**RCN3 (Reticulocalbin-3) in Bos taurus**

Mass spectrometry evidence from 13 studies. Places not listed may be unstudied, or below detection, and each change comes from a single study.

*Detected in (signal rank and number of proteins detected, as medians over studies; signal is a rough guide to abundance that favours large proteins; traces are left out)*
  testis; #150 of 4400 (1 study)
  corpus luteum; #220 of 1700 (1 study)
  cumulus cells; #250 of 2100 (1 study)
  anterior pituitary; #370 of 3800 (1 study)
  granulosa cells; #470 of 4100 (1 study)
  blood serum; #210 of 400 (1 study)
  endometrial epithelial cells; #740 of 1700 (1 study)
  rumen epithelium; #1800 of 3000 (1 study)
  arcuate nucleus; #2100 of 4300 (1 study)

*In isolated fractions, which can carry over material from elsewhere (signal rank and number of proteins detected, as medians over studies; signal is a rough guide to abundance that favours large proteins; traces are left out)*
  bone, guanidine HCl extract; #110 of 620 (1 study)
  endometrium, decellularized extracellular matrix; #440 of 1900 (1 study)

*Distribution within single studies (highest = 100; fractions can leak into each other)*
  endometrium decellularized extracellular matrix 100, ovarian medulla decellularized extracellular matrix 39, oviduct decellularized extracellular matrix 36, ovarian cortex decellularized extracellular matrix 30

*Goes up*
  mechanical injury vs uninjured [culture medium of knee articular cartilage explants from 1-2-week-old calves]: 1.5-fold (n=3)

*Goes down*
  heat inactivation after EV depletion vs no heat inactivation [small extracellular vesicles isolated by ultracentrifugation from foetal bovine serum]: 3.5-fold (n=3)
  heat inactivation after EV depletion vs heat inactivation before EV depletion [small extracellular vesicles isolated by ultracentrifugation from foetal bovine serum]: 3.8-fold (n=3)

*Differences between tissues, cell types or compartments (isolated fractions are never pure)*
  endometrium vs oviduct [Bos taurus decellularized extracellular matrix]: 2.7-fold higher (n=10)